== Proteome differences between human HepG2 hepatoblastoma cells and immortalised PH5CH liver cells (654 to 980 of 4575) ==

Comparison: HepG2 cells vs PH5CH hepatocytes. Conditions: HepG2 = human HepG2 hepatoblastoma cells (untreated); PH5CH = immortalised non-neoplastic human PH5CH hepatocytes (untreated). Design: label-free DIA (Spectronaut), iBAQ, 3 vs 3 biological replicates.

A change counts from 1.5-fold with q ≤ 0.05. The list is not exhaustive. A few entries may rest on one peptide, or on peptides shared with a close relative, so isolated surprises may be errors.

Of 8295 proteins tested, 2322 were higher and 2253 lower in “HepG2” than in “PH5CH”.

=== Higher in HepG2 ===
ATRIP ATR-interacting protein [Q8WXE1]: 10×, q=9e-05
FUCA1 Tissue alpha-L-fucosidase [P04066]: 9.9×, q=7e-06
ZNF503 Zinc finger protein 503 [Q96F45]: 9.9×, q=5e-05
ABHD4 (Lyso)-N-acylphosphatidylethanolamine lipase [Q8TB40]: 9.9×, q=0.0005
SLC46A1 Proton-coupled folate transporter [Q96NT5]: 9.8×, q=0.0002
ABHD6 Monoacylglycerol lipase ABHD6 [Q9BV23]: 9.7×, q=0.0004
PYCR1 Pyrroline-5-carboxylate reductase 1, mitochondrial [P32322]: 9.7×, q=1e-06
SLC25A46 Mitochondrial outer membrane protein SLC25A46 [Q96AG3]: 9.6×, q=0.0004
ASAH1 Acid ceramidase [Q13510]: 9.6×, q=1e-05
SOX9 Transcription factor SOX-9 [P48436]: 9.5×, q=0.0007
SEPHS2 Selenide, water dikinase 2 [Q99611]: 9.5×, q=8e-06
AK4 Adenylate kinase 4, mitochondrial [P27144]: 9.5×, q=9e-07
CEMIP Cell migration-inducing and hyaluronan-binding protein [Q8WUJ3]: 9.5×, q=1e-05
PLCD1 1-phosphatidylinositol 4,5-bisphosphate phosphodiesterase delta-1 [P51178]: 9.4×, q=0.002
RILP Rab-interacting lysosomal protein [Q96NA2]: 9.4×, q=0.0001
CLDN1 Claudin-1 [O95832]: 9.4×, q=0.0007
GALE UDP-glucose 4-epimerase [Q14376]: 9.3×, q=3e-06
SLC2A1 Solute carrier family 2, facilitated glucose transporter member 1 [P11166]: 9.3×, q=3e-07
AKR1C3 Aldo-keto reductase family 1 member C3 [P42330]: 9.2×, q=2e-06
HOMEZ Homeobox and leucine zipper protein Homez [Q8IX15]: 9.2×, q=0.004
DGAT1 Diacylglycerol O-acyltransferase 1 [O75907]: 9.2×, q=2e-05
ACAA1 3-ketoacyl-CoA thiolase, peroxisomal [P09110]: 9.2×, q=1e-06
ADH6 Alcohol dehydrogenase 6 [P28332]: 9.1×, q=2e-06
USP43 Ubiquitin carboxyl-terminal hydrolase 43 [Q70EL4]: 9.1×, q=0.001
ERMP1 Endoplasmic reticulum metallopeptidase 1 [Q7Z2K6]: 9×, q=5e-06
ZMAT3 Zinc finger matrin-type protein 3 [Q9HA38]: 8.9×, q=0.009
SULT1C2 Sulfotransferase 1C2 [O00338]: 8.9×, q=3e-05
MAGI1 Membrane-associated guanylate kinase, WW and PDZ domain-containing protein 1 [Q96QZ7]: 8.9×, q=1e-05
CPQ Carboxypeptidase Q [Q9Y646]: 8.9×, q=2e-06
DDX3Y ATP-dependent RNA helicase DDX3Y [O15523]: 8.8×, q=4e-06
IDH1 Isocitrate dehydrogenase [NADP] cytoplasmic [O75874]: 8.7×, q=2e-07
ALDH6A1 Methylmalonate-semialdehyde/malonate-semialdehyde dehydrogenase [acylating], mitochondrial [Q02252]: 8.7×, q=2e-06
ANXA4 Annexin A4 [P09525]: 8.6×, q=5e-07
ST3GAL6 Type 2 lactosamine alpha-2,3-sialyltransferase [Q9Y274]: 8.6×, q=4e-05
PLPP6 Polyisoprenoid diphosphate/phosphate phosphohydrolase PLPP6 [Q8IY26]: 8.5×, q=9e-06
GMDS GDP-mannose 4,6 dehydratase [O60547]: 8.5×, q=0.0001
ITPR2 Inositol 1,4,5-trisphosphate-gated calcium channel ITPR2 [Q14571]: 8.5×, q=0.0008
ATP9A Probable phospholipid-transporting ATPase IIA [O75110]: 8.5×, q=0.0003
ITFG1 T-cell immunomodulatory protein [Q8TB96]: 8.5×, q=0.02
HEATR5A HEAT repeat-containing protein 5A [Q86XA9]: 8.5×, q=3e-05
SUGCT Succinyl-CoA:glutarate CoA-transferase [Q9HAC7]: 8.4×, q=0.0005
TTC38 Tetratricopeptide repeat protein 38 [Q5R3I4]: 8.4×, q=6e-05
PLCB1 1-phosphatidylinositol 4,5-bisphosphate phosphodiesterase beta-1 [Q9NQ66]: 8.4×, q=0.0001
DIPK2A Divergent protein kinase domain 2A [Q8NDZ4]: 8.3×, q=4e-06
IGF2 Insulin-like growth factor 2 [P01344]: 8.3×, q=0.0005
NUS1 Dehydrodolichyl diphosphate synthase complex subunit NUS1 [Q96E22]: 8.2×, q=0.007
DTNA Dystrobrevin alpha [Q9Y4J8]: 8.2×, q=8e-06
NEK3 Serine/threonine-protein kinase Nek3 [P51956]: 8.2×, q=0.0009
SPRY4 Protein sprouty homolog 4 [Q9C004]: 8.2×, q=2e-06
NUBPL Iron-sulfur cluster transfer protein NUBPL [Q8TB37]: 8.2×, q=4e-06
ACSF2 Medium-chain acyl-CoA ligase ACSF2, mitochondrial [Q96CM8]: 8.2×, q=3e-06
PPFIA3 Liprin-alpha-3 [O75145]: 8.1×, q=0.002
PLIN2 Perilipin-2 [Q99541]: 8.1×, q=1e-06
TIMP3 Metalloproteinase inhibitor 3 [P35625]: 8.1×, q=1e-05
LIPC Hepatic triacylglycerol lipase [P11150]: 8.1×, q=0.002
INPP5D Phosphatidylinositol 3,4,5-trisphosphate 5-phosphatase 1 [Q92835]: 8.1×, q=0.0003
PHETA1 Sesquipedalian-1 [Q8N4B1]: 8.1×, q=0.005
SFXN2 Sideroflexin-2 [Q96NB2]: 8×, q=8e-06
CFI Complement factor I [P05156]: 8×, q=0.001
PRNP Major prion protein [P04156]: 8×, q=5e-05
LAMA5 Laminin subunit alpha-5 [O15230]: 8×, q=1e-05
APLP2 Amyloid beta precursor like protein 2 [Q06481]: 7.9×, q=4e-06
C11orf54 Ester hydrolase C11orf54 [Q9H0W9]: 7.8×, q=9e-06
APOE Apolipoprotein E [P02649]: 7.8×, q=4e-06
ANKRD54 Ankyrin repeat domain-containing protein 54 [Q6NXT1]: 7.8×, q=0.0002
EHHADH Peroxisomal bifunctional enzyme [Q08426]: 7.8×, q=3e-06
SDHAF1 Succinate dehydrogenase assembly factor 1, mitochondrial [A6NFY7]: 7.7×, q=0.0002
HOMER1 Homer protein homolog 1 [Q86YM7]: 7.7×, q=0.04
ARAP1 Arf-GAP with Rho-GAP domain, ANK repeat and PH domain-containing protein 1 [Q96P48]: 7.7×, q=4e-06
REEP6 Receptor expression-enhancing protein 6 [Q96HR9]: 7.7×, q=2e-05
MYO1D Unconventional myosin-Id [O94832]: 7.7×, q=3e-06
STAP2 Signal-transducing adaptor protein 2 [Q9UGK3]: 7.7×, q=8e-06
CP Ceruloplasmin [P00450]: 7.6×, q=0.004
SLC23A2 Solute carrier family 23 member 2 [Q9UGH3]: 7.6×, q=0.0005
PSAT1 Phosphoserine aminotransferase [Q9Y617]: 7.6×, q=5e-07
TMEM59 Transmembrane protein 59 [Q9BXS4]: 7.5×, q=0.0004
TRAF4 TNF receptor-associated factor 4 [Q9BUZ4]: 7.5×, q=0.002
SPATA20 Spermatogenesis-associated protein 20 [Q8TB22]: 7.5×, q=0.0006
PUS10 tRNA pseudouridine synthase Pus10 [Q3MIT2]: 7.5×, q=3e-05
LAMB2 Laminin subunit beta-2 [P55268]: 7.4×, q=3e-05
GSTM1 Glutathione S-transferase Mu 1 [P09488]: 7.4×, q=0.003
DTD2 D-aminoacyl-tRNA deacylase 2 [Q96FN9]: 7.4×, q=5e-05

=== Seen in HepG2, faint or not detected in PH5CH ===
PCDHB2 Protocadherin beta-2 [Q9Y5E7]: 3/3 replicates
CFB Complement factor B [P00751]: 3/3 replicates
CTBS Di-N-acetylchitobiase [Q01459]: 3/3 replicates
GREB1 Protein GREB1 [Q4ZG55]: 3/3 replicates
MISP3 Uncharacterized protein MISP3 [Q96FF7]: 3/3 replicates
SLCO2B1 Solute carrier organic anion transporter family member 2B1 [O94956]: 3/3 replicates
FRK Tyrosine-protein kinase FRK [P42685]: 3/3 replicates
F7 Coagulation factor VII [P08709]: 3/3 replicates
MST1 Hepatocyte growth factor-like protein [P26927]: 3/3 replicates
SLC29A3 Equilibrative nucleoside transporter 3 [Q9BZD2]: 3/3 replicates
ABHD15 Protein ABHD15 [Q6UXT9]: 3/3 replicates
MIXL1 Homeobox protein MIXL1 [Q9H2W2]: 3/3 replicates
TRPV2 Transient receptor potential cation channel subfamily V member 2 [Q9Y5S1]: 3/3 replicates
SLC11A2 Natural resistance-associated macrophage protein 2 [P49281]: 3/3 replicates
APOL1 Apolipoprotein L1 [O14791]: 3/3 replicates
SGK2 Serine/threonine-protein kinase Sgk2 [Q9HBY8]: 3/3 replicates
ACSM3 Acyl-coenzyme A synthetase ACSM3, mitochondrial [Q53FZ2]: 3/3 replicates
NAT8 N-acetyltransferase 8 [Q9UHE5]: 3/3 replicates
GOLT1A Vesicle transport protein GOT1A [Q6ZVE7]: 3/3 replicates
RNF4 E3 ubiquitin-protein ligase RNF4 [P78317]: 3/3 replicates
COL9A3 Collagen alpha-3(IX) chain [Q14050]: 3/3 replicates
NAALAD2 N-acetylated-alpha-linked acidic dipeptidase 2 [Q9Y3Q0]: 3/3 replicates
MARVELD2 MARVEL domain-containing protein 2 [Q8N4S9]: 3/3 replicates
KCNJ10 ATP-sensitive inward rectifier potassium channel 10 [P78508]: 3/3 replicates
FBXO6 F-box only protein 6 [Q9NRD1]: 3/3 replicates
SLC35C1 GDP-fucose transporter 1 [Q96A29]: 3/3 replicates
RAP1GAP Rap1 GTPase-activating protein 1 [P47736]: 3/3 replicates
GRTP1 Growth hormone-regulated TBC protein 1 [Q5TC63]: 3/3 replicates
NCR3LG1 Natural cytotoxicity triggering receptor 3 ligand 1 [Q68D85]: 3/3 replicates
SRSF12 Serine/arginine-rich splicing factor 12 [Q8WXF0]: 3/3 replicates
CYP4F12 Cytochrome P450 4F12 [Q9HCS2]: 3/3 replicates
SEMA6B Semaphorin-6B [Q9H3T3]: 3/3 replicates
SLC7A11 Cystine/glutamate transporter [Q9UPY5]: 3/3 replicates
PNPLA5 Patatin-like phospholipase domain-containing protein 5 [Q7Z6Z6]: 3/3 replicates
CHN2 Beta-chimaerin [P52757]: 3/3 replicates
JAKMIP2 Janus kinase and microtubule-interacting protein 2 [Q96AA8]: 3/3 replicates
TBC1D8B TBC1 domain family member 8B [Q0IIM8]: 3/3 replicates
FBXL22 F-box and leucine-rich protein 22 [Q6P050]: 3/3 replicates
NPNT Nephronectin [Q6UXI9]: 3/3 replicates
GAL3ST2 Galactose-3-O-sulfotransferase 2 [Q9H3Q3]: 3/3 replicates
TMEM101 Transmembrane protein 101 [Q96IK0]: 3/3 replicates
AXIN2 Axin-2 [Q9Y2T1]: 3/3 replicates
GGACT Gamma-glutamylaminecyclotransferase [Q9BVM4]: 3/3 replicates
SLC16A10 Monocarboxylate transporter 10 [Q8TF71]: 3/3 replicates
SMUG1 Single-strand selective monofunctional uracil DNA glycosylase [Q53HV7]: 3/3 replicates
A8MVJ9 Putative histone PARylation factor 1-like: 3/3 replicates
DPEP2 Dipeptidase 2 [Q9H4A9]: 3/3 replicates
TMEM37 Voltage-dependent calcium channel gamma-like subunit [Q8WXS4]: 3/3 replicates
METAP1D Methionine aminopeptidase 1D, mitochondrial [Q6UB28]: 3/3 replicates
JAK3 Tyrosine-protein kinase JAK3 [P52333]: 3/3 replicates
GPT Alanine aminotransferase 1 [P24298]: 3/3 replicates
PCSK6 Proprotein convertase subtilisin/kexin type 6 [P29122]: 3/3 replicates
HPR Haptoglobin-related protein [P00739]: 3/3 replicates
DIXDC1 Dixin [Q155Q3]: 3/3 replicates
KIZ Centrosomal protein kizuna [Q2M2Z5]: 3/3 replicates
ABCC6 ATP-binding cassette sub-family C member 6 [O95255]: 3/3 replicates
PKHD1 Fibrocystin [P08F94]: 3/3 replicates
GLS2 Glutaminase liver isoform, mitochondrial [Q9UI32]: 3/3 replicates
TMEM120B Transmembrane protein 120B [A0PK00]: 3/3 replicates
MINDY1 Ubiquitin carboxyl-terminal hydrolase MINDY-1 [Q8N5J2]: 3/3 replicates
NR6A1 Nuclear receptor subfamily 6 group A member 1 [Q15406]: 3/3 replicates
AADAT Kynurenine/alpha-aminoadipate aminotransferase, mitochondrial [Q8N5Z0]: 3/3 replicates
RTN2 Reticulon-2 [O75298]: 3/3 replicates
ABCC10 ATP-binding cassette sub-family C member 10 [Q5T3U5]: 3/3 replicates
TMC7 Transmembrane channel-like protein 7 [Q7Z402]: 3/3 replicates
TMC6 Transmembrane channel-like protein 6 [Q7Z403]: 3/3 replicates
TMEM86B Lysoplasmalogenase TMEM86B [Q8N661]: 3/3 replicates
PEX12 Peroxisome assembly protein 12 [O00623]: 3/3 replicates
VSIG10L V-set and immunoglobulin domain-containing protein 10-like [Q86VR7]: 3/3 replicates
SERPINA6 Corticosteroid-binding globulin [P08185]: 3/3 replicates
ZDHHC12 Palmitoyltransferase ZDHHC12 [Q96GR4]: 3/3 replicates
TM2D2 TM2 domain-containing protein 2 [Q9BX73]: 3/3 replicates
C6orf136 Uncharacterized protein C6orf136 [Q5SQH8]: 3/3 replicates
ARR3 Arrestin-C [P36575]: 3/3 replicates
HSPA12B Heat shock 70 kDa protein 12B [Q96MM6]: 3/3 replicates
TRPV4 Transient receptor potential cation channel subfamily V member 4 [Q9HBA0]: 3/3 replicates
SLC30A10 Calcium/manganese antiporter SLC30A10 [Q6XR72]: 3/3 replicates
KIF5C Kinesin heavy chain isoform 5C [O60282]: 3/3 replicates
TTC39B Tetratricopeptide repeat protein 39B [Q5VTQ0]: 3/3 replicates
ECHDC2 Enoyl-CoA hydratase domain-containing protein 2, mitochondrial [Q86YB7]: 3/3 replicates
CLSTN1 Calsyntenin-1 [O94985]: 3/3 replicates

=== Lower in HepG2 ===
LGALS1 Galectin-1 [P09382]: 10×, q=2e-06
CAPN5 Calpain-5 [O15484]: 10×, q=0.01
MYL6 Myosin light polypeptide 6 [P60660]: 10×, q=2e-06
CUTA Protein CutA [O60888]: 10×, q=0.0001
FOXJ2 Forkhead box protein J2 [Q9P0K8]: 9.9×, q=0.001
TROAP Tastin [Q12815]: 9.8×, q=0.0008
ZEB2 Zinc finger E-box-binding homeobox 2 [O60315]: 9.7×, q=0.0002
DYNC2I2 Cytoplasmic dynein 2 intermediate chain 2 [Q96EX3]: 9.7×, q=0.03
ZWINT Outer kinetochore KNL1 complex subunit ZWINT [O95229]: 9.6×, q=6e-05
NME7 Nucleoside diphosphate kinase homolog 7 [Q9Y5B8]: 9.5×, q=3e-05
FUT11 GDP-fucose protein O-fucosyltransferase 4 [Q495W5]: 9.5×, q=0.004
TMEM109 Voltage-gated monoatomic cation channel TMEM109 [Q9BVC6]: 9.5×, q=2e-06
ARHGAP39 Rho GTPase-activating protein 39 [Q9C0H5]: 9.4×, q=0.0004
RHOBTB3 Rho-related BTB domain-containing protein 3 [O94955]: 9.4×, q=0.0007
PYGM Glycogen phosphorylase, muscle form [P11217]: 9.3×, q=0.008
PPP1R13L RelA-associated inhibitor [Q8WUF5]: 9.3×, q=3e-06
TGFB1I1 Transforming growth factor beta-1-induced transcript 1 protein [O43294]: 9.2×, q=6e-05
NAV1 Neuron navigator 1 [Q8NEY1]: 9.2×, q=3e-05
GLCCI1 Glucocorticoid-induced transcript 1 protein [Q86VQ1]: 9.1×, q=0.03
CCNB2 G2/mitotic-specific cyclin-B2 [O95067]: 9.1×, q=0.0001
ARSK Arylsulfatase K [Q6UWY0]: 9.1×, q=4e-05
ERCC6L DNA excision repair protein ERCC-6-like [Q2NKX8]: 9.1×, q=4e-06
MAPK7 Mitogen-activated protein kinase 7 [Q13164]: 9.1×, q=0.005
P3H2 Prolyl 3-hydroxylase 2 [Q8IVL5]: 9×, q=5e-06
ECT2 Protein ECT2 [Q9H8V3]: 8.9×, q=3e-06
SV2A Synaptic vesicle glycoprotein 2A [Q7L0J3]: 8.9×, q=0.0002
PMS2CL Protein PMS2CL [Q68D20]: 8.9×, q=0.004
C7orf25 UPF0415 protein C7orf25 [Q9BPX7]: 8.8×, q=0.01
HSPB1 Heat shock protein beta-1 [P04792]: 8.8×, q=6e-07
SKA2 Spindle and kinetochore-associated protein 2 [Q8WVK7]: 8.8×, q=0.0001
BBX HMG box transcription factor BBX [Q8WY36]: 8.8×, q=0.0003
SS18 Protein SSXT [Q15532]: 8.8×, q=0.0005
OIP5 Protein Mis18-beta [O43482]: 8.7×, q=2e-05
FADS2 Acyl-CoA 6-desaturase [O95864]: 8.6×, q=0.0002
SH3BGRL3 SH3 domain-binding glutamic acid-rich-like protein 3 [Q9H299]: 8.5×, q=3e-06
COPRS Coordinator of PRMT5 and differentiation stimulator [Q9NQ92]: 8.5×, q=5e-05
COL4A1 Collagen alpha-1(IV) chain [P02462]: 8.5×, q=5e-05
HTRA1 Serine protease HTRA1 [Q92743]: 8.4×, q=0.005
C1orf198 Uncharacterized protein C1orf198 [Q9H425]: 8.3×, q=1e-05
APOBEC3B DNA dC->dU-editing enzyme APOBEC-3B [Q9UH17]: 8.3×, q=3e-05
CAPN2 Calpain-2 catalytic subunit [P17655]: 8.3×, q=2e-06
CNN1 Calponin-1 [P51911]: 8.3×, q=2e-06
PLEKHG3 Pleckstrin homology domain-containing family G member 3 [A1L390]: 8.2×, q=9e-05
LDHB L-lactate dehydrogenase B chain [P07195]: 8.1×, q=6e-07
CSRP2 Cysteine and glycine-rich protein 2 [Q16527]: 8.1×, q=4e-06
LPIN1 Phosphatidate phosphatase LPIN1 [Q14693]: 8.1×, q=0.005
KXD1 KxDL motif-containing protein 1 [Q9BQD3]: 8.1×, q=0.0002
STARD13 StAR-related lipid transfer protein 13 [Q9Y3M8]: 8.1×, q=7e-06
CENPH Centromere protein H [Q9H3R5]: 7.9×, q=0.0006
C10orf67 Uncharacterized protein C10orf67, mitochondrial [Q8IYJ2]: 7.9×, q=0.0001
THBS1 Thrombospondin-1 [P07996]: 7.9×, q=3e-07
PDP1 [Pyruvate dehydrogenase [acetyl-transferring]]-phosphatase 1, mitochondrial [Q9P0J1]: 7.9×, q=6e-06
RACGAP1 Rac GTPase-activating protein 1 [Q9H0H5]: 7.8×, q=2e-06
TSC22D2 TSC22 domain family protein 2 [O75157]: 7.8×, q=2e-05
MKI67 Proliferation marker protein Ki-67 [P46013]: 7.7×, q=1e-06
TBC1D1 TBC1 domain family member 1 [Q86TI0]: 7.7×, q=0.0004
SLC67A1 Solute carrier family 67 member A1 [Q96BI1]: 7.6×, q=0.0003
RGS10 Regulator of G-protein signaling 10 [O43665]: 7.6×, q=2e-06
NRBP2 Nuclear receptor-binding protein 2 [Q9NSY0]: 7.6×, q=0.007
IFI35 Interferon-induced 35 kDa protein [P80217]: 7.6×, q=8e-06
AGPAT2 1-acyl-sn-glycerol-3-phosphate acyltransferase beta [O15120]: 7.5×, q=6e-05
RAD54B DNA repair and recombination protein RAD54B [Q9Y620]: 7.4×, q=3e-05
CCM2 Cerebral cavernous malformations 2 protein [Q9BSQ5]: 7.4×, q=0.0002
SPECC1 Cytospin-B [Q5M775]: 7.4×, q=0.005
FMNL1 Formin-like protein 1 [O95466]: 7.4×, q=0.0006
BIRC5 Baculoviral IAP repeat-containing protein 5 [O15392]: 7.3×, q=0.002
ARHGEF35 Rho guanine nucleotide exchange factor 35 [A5YM69]: 7.3×, q=0.0004
HJURP Holliday junction recognition protein [Q8NCD3]: 7.3×, q=0.0009
HGH1 Protein HGH1 homolog [Q9BTY7]: 7.3×, q=3e-06
NUSAP1 Nucleolar and spindle-associated protein 1 [Q9BXS6]: 7.2×, q=0.0003
CIT Citron Rho-interacting kinase [O14578]: 7.2×, q=0.0002
STXBP1 Syntaxin-binding protein 1 [P61764]: 7.2×, q=0.0005
FIGNL1 Fidgetin-like protein 1 [Q6PIW4]: 7.2×, q=0.0001
IFT22 Intraflagellar transport protein 22 homolog [Q9H7X7]: 7.1×, q=0.01
TNIP1 TNFAIP3-interacting protein 1 [Q15025]: 7.1×, q=3e-05
PTMS Parathymosin [P20962]: 7.1×, q=5e-05
STS Steryl-sulfatase [P08842]: 7×, q=0.0004
MOSPD1 Motile sperm domain-containing protein 1 [Q9UJG1]: 7×, q=0.02
DUT Deoxyuridine 5'-triphosphate nucleotidohydrolase, mitochondrial [P33316]: 7×, q=4e-06
PKMYT1 Membrane-associated tyrosine- and threonine-specific cdc2-inhibitory kinase [Q99640]: 6.9×, q=0.02
NEK7 Serine/threonine-protein kinase Nek7 [Q8TDX7]: 6.8×, q=5e-06
FAM241B Protein FAM241B [Q96D05]: 6.8×, q=4e-05

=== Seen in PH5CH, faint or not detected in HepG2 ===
NCAM2 Neural cell adhesion molecule 2 [O15394]: 3/3 replicates
BTBD10 BTB/POZ domain-containing protein 10 [Q9BSF8]: 3/3 replicates
FOXL2 Forkhead box protein L2 [P58012]: 3/3 replicates
LPAR1 Lysophosphatidic acid receptor 1 [Q92633]: 3/3 replicates
PTPRE Receptor-type tyrosine-protein phosphatase epsilon [P23469]: 3/3 replicates
CACNA2D1 Voltage-dependent calcium channel subunit alpha-2/delta-1 [P54289]: 3/3 replicates
CA5B Carbonic anhydrase 5B, mitochondrial [Q9Y2D0]: 3/3 replicates
GPR180 Integral membrane protein GPR180 [Q86V85]: 3/3 replicates
EFNB3 Ephrin-B3 [Q15768]: 3/3 replicates
LYPD1 Ly6/PLAUR domain-containing protein 1 [Q8N2G4]: 3/3 replicates
FAM219A Protein FAM219A [Q8IW50]: 3/3 replicates
PHF19 PHD finger protein 19 [Q5T6S3]: 3/3 replicates
RCN3 Reticulocalbin-3 [Q96D15]: 3/3 replicates
TANC2 Protein TANC2 [Q9HCD6]: 3/3 replicates
COLEC12 Collectin-12 [Q5KU26]: 3/3 replicates
CCDC32 Coiled-coil domain-containing protein 32 [Q9BV29]: 3/3 replicates
TERF1 Telomeric repeat-binding factor 1 [P54274]: 3/3 replicates
HFE Hereditary hemochromatosis protein [Q30201]: 3/3 replicates
SLC25A35 Solute carrier family 25 member 35 [Q3KQZ1]: 3/3 replicates
LOXL1 Lysyl oxidase homolog 1 [Q08397]: 3/3 replicates
RFX8 DNA-binding protein RFX8 [Q6ZV50]: 3/3 replicates
DPH7 Diphthine methyltransferase [Q9BTV6]: 3/3 replicates
PRKAG2 5'-AMP-activated protein kinase subunit gamma-2 [Q9UGJ0]: 3/3 replicates
CCDC92 Coiled-coil domain-containing protein 92 [Q53HC0]: 3/3 replicates
KCNMA1 Calcium-activated potassium channel subunit alpha-1 [Q12791]: 3/3 replicates
PLAU Urokinase-type plasminogen activator [P00749]: 3/3 replicates
CITED2 Cbp/p300-interacting transactivator 2 [Q99967]: 3/3 replicates
SHROOM3 Protein Shroom3 [Q8TF72]: 3/3 replicates
POC1A POC1 centriolar protein homolog A [Q8NBT0]: 3/3 replicates
CD200 OX-2 membrane glycoprotein [P41217]: 3/3 replicates
ANGPTL3 Angiopoietin-related protein 3 [Q9Y5C1]: 3/3 replicates
LAMC2 Laminin subunit gamma-2 [Q13753]: 3/3 replicates
BNC1 Zinc finger protein basonuclin-1 [Q01954]: 3/3 replicates
TNFAIP8 Tumor necrosis factor alpha-induced protein 8 [O95379]: 3/3 replicates
CPLANE2 Ciliogenesis and planar polarity effector 2 [Q9BU20]: 3/3 replicates
SAMD9 Sterile alpha motif domain-containing protein 9 [Q5K651]: 3/3 replicates
PAOX Peroxisomal N(1)-acetyl-spermine/spermidine oxidase [Q6QHF9]: 3/3 replicates
ELF3 ETS-related transcription factor Elf-3 [P78545]: 3/3 replicates
TLE4 Transducin-like enhancer protein 4 [Q04727]: 3/3 replicates
DPP7 Dipeptidyl peptidase 2 [Q9UHL4]: 3/3 replicates
MEF2C Myocyte-specific enhancer factor 2C [Q06413]: 3/3 replicates
FLI1 Friend leukemia integration 1 transcription factor [Q01543]: 3/3 replicates
MAP1A Microtubule-associated protein 1A [P78559]: 3/3 replicates
TFPI2 Tissue factor pathway inhibitor 2 [P48307]: 3/3 replicates
SLIT3 Slit homolog 3 protein [O75094]: 3/3 replicates
AHI1 Jouberin [Q8N157]: 3/3 replicates
GJC1 Gap junction gamma-1 protein [P36383]: 3/3 replicates
SP6 Transcription factor Sp6 [Q3SY56]: 3/3 replicates
MAGEA4 Melanoma-associated antigen 4 [P43358]: 3/3 replicates
IFIT2 Interferon-induced protein with tetratricopeptide repeats 2 [P09913]: 3/3 replicates
CARD16 Caspase recruitment domain-containing protein 16 [Q5EG05]: 3/3 replicates
NFATC4 Nuclear factor of activated T-cells, cytoplasmic 4 [Q14934]: 3/3 replicates
FANCB Fanconi anemia group B protein [Q8NB91]: 3/3 replicates
KLHL5 Kelch-like protein 5 [Q96PQ7]: 3/3 replicates
BTRC F-box/WD repeat-containing protein 1A [Q9Y297]: 3/3 replicates
CLEC11A C-type lectin domain family 11 member A [Q9Y240]: 3/3 replicates
COL5A2 Collagen alpha-2(V) chain [P05997]: 3/3 replicates
CAND2 Cullin-associated NEDD8-dissociated protein 2 [O75155]: 3/3 replicates
EVI5 Ecotropic viral integration site 5 protein homolog [O60447]: 3/3 replicates
NRP2 Neuropilin-2 [O60462]: 3/3 replicates
THBD Thrombomodulin [P07204]: 3/3 replicates
FBXW5 F-box/WD repeat-containing protein 5 [Q969U6]: 3/3 replicates
TP53I11 Tumor protein p53-inducible protein 11 [O14683]: 3/3 replicates
WDR24 GATOR2 complex protein WDR24 [Q96S15]: 3/3 replicates
EFNB2 Ephrin-B2 [P52799]: 3/3 replicates
SEPTIN5 Septin-5 [Q99719]: 3/3 replicates
MDFIC MyoD family inhibitor domain-containing protein [Q9P1T7]: 3/3 replicates
TRIM2 Tripartite motif-containing protein 2 [Q9C040]: 3/3 replicates
COL10A1 Collagen alpha-1(X) chain [Q03692]: 3/3 replicates
NUAK1 NUAK family SNF1-like kinase 1 [O60285]: 3/3 replicates
KCTD2 BTB/POZ domain-containing protein KCTD2 [Q14681]: 3/3 replicates
PDGFC Platelet-derived growth factor C [Q9NRA1]: 3/3 replicates
ZNF595 Zinc finger protein 595 [Q8IYB9]: 3/3 replicates
CAB39L Calcium-binding protein 39-like [Q9H9S4]: 3/3 replicates
ECM1 Extracellular matrix protein 1 [Q16610]: 3/3 replicates
TRIM59 Tripartite motif-containing protein 59 [Q8IWR1]: 3/3 replicates
IGSF3 Immunoglobulin superfamily member 3 [O75054]: 3/3 replicates
EPSTI1 Epithelial-stromal interaction protein 1 [Q96J88]: 3/3 replicates
SCN7A Sodium channel protein type 7 subunit alpha [Q01118]: 3/3 replicates
CREB3L1 Cyclic AMP-responsive element-binding protein 3-like protein 1 [Q96BA8]: 3/3 replicates
TNFAIP1 BTB/POZ domain-containing adapter for CUL3-mediated RhoA degradation protein 2 [Q13829]: 3/3 replicates
TBX18 T-box transcription factor TBX18 [O95935]: 3/3 replicates